Title: Sorting nexin (SNX9) in Macaca fascicularis

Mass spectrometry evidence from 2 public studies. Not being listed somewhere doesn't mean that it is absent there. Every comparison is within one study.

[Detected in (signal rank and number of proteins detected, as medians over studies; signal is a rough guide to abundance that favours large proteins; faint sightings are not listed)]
* cerebral cortex: #2900 of 5300 (1 study)
* spinal cord: #2900 of 5200 (1 study)
* liver: #2800 of 4300 (1 study)